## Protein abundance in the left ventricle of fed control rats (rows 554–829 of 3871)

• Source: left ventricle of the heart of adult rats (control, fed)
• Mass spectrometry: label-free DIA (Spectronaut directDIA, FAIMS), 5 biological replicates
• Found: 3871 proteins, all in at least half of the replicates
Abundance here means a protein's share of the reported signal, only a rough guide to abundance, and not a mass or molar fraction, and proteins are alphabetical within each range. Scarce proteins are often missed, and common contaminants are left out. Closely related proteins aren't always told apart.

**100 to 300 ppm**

• Art3
• Asap2
• B2RZ72
• Capza1
• Cct2
• Cct3
• Cct5
• Cct7
• Cfl1
• Coq7
• Dcn
• Dglucy
• Dysf
• Ehd3
• F1LQZ0
• Fabp5
• Gdi1
• Gnb2
• Gsn
• Gsto1
• H2az1
• Hnrnpa1
• Hnrnpk
• Hnrnpu
• Ipo5
• Itgb1
• Jph2
• Mlip
• Mri1
• Myo1c
• Ndufaf4
• Ociad1
• Prelp
• Q5RK25
• Rab5a
• Rpl10
• Rpl18
• Rpl27
• Rpl36l3
• Slc4a1
• Smyd1
• Sntb1
• St13
• Synpo2l
• Timm21
• Tubb2a
• Vapb
• Vps35
• Vtn

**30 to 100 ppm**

• A0A096MIX2
• A0A096MJB5
• A0A0G2K8K0
• A0A0G2KBB9
• Abcb8
• Abcf1
• Abhd14b
• Aco1
• Actr3
• Acy1a
• Acyp1
• Adh5
• Adsl
• Afm
• Ahcy
• Akr1a1
• Aldh1a1
• Aldh7a1
• Ank1
• Anp32b
• Anxa1
• Apoa4
• Arhgap1
• Arhgdia
• Armc1
• Arpc5l
• Atad1
• Atad3a
• B2GUZ6
• Bcam
• C0JPT7
• C4b
• Cap2
• Capn2
• Capns1
• Capza2
• Carhsp1
• Cavin3
• Ccdc141
• Cct4
• Cd59
• Cdc42
• Ces1d
• Cltb
• Cmpk1
• Cndp2
• Coa3
• Col4a2
• Coq3
• Cox6a1
• Cox6a2
• Cox7a1
• Cox8b
• Cpa3
• Cpq
• Ctnna1
• Cyb5r1
• D3ZXP3
• D3ZYU4
• Dag1
• Ddah2
• Ddx39b
• Ddx3x
• Dmac2l
• Dnaja4
• Dtna
• Dync1h1
• Echdc2
• Eef1b2
• Eif3j
• Elob
• Ephx2
• Esd
• F1LSP2
• F2
• Fahd1
• Fam98b
• Fermt3
• Flot1
• Fth1
• G3V9S6
• Gcdh
• Get3
• Gfm1
• Ghitm
• Glod4
• Gnao1
• Gpx3
• Gpx4
• Gsta4
• Gstp1
• Hars1
• Hk2
• Hmgcl
• Hnrnpd
• Hsd17b4
• Hspb7
• Idh1
• Ilk
• Isoc2b
• Itga7
• Kif5b
• Klhl41
• Krt8
• Kyat3
• Lama4
• Lap3
• Lgals5
• Lman1
• Lyrm7
• M0R7M5
• Macroh2a1
• Macroh2a2
• Mpc1
• Mrpl12
• Mrpl45
• Mug1
• Myh11
• Naca
• Nceh1
• Ncl
• Ndufab1
• Nfs1
• Nsfl1c
• Nub1
• Nutf2
• Oat
• Obsl1
• Pacsin2
• Paics
• Pc
• Pcyt2
• Pdia6
• Pdp1
• Pecr
• Perm1
• Pgd
• Pgls
• Pgm5
• Pgp
• Pmm2
• Pmpca
• Pnp
• Ppp1ca
• Ppp1cb
• Ppp1r12b
• Prkag1
• Psma4
• Psma5
• Psma7
• Psma8
• Psmb2
• Psmb6
• Psmc3
• Psme2
• Ptges2
• Ptgr2
• Q5U2U8
• Q6P9U0
• Q9QX81
• Qdpr
• Rab1A
• Rab7a
• Rpl11
• Rpl12
• Rpl14
• Rpl17
• Rpl22
• Rpl23
• Rpl24
• Rpl26-ps2
• Rpl27a
• Rpl31
• Rpl38
• Rpl8
• Rps11
• Rps12
• Rps15a
• Rps20
• Rps6
• Rps8
• Rras
• Rras2
• RT1-A2
• Rtn2
• Rtn4
• S100a10
• Sar1b
• Sardh
• Sccpdh
• Sdhc
• Sdhd
• Serpina3n
• Serpina4
• Sgcb
• Sgcd
• Sh3bgr
• Shmt2
• Sirt3
• Slc2a4
• Smap2
• Speg
• Spryd4
• Sptb
• Sptbn2
• Stam2
• Suox
• Surf4
• Synpo2
• Tagln2
• Taldo1
• Timm13
• Timm9
• Tln2
• Tmem11
• Tmem126a
• Tmlhe
• Tuba8
• Txnl1
• Txnrd2
• Uba1
• Usp5
• Utrn
• Vars1
• Xdh
• Ywhaq
• Zbed5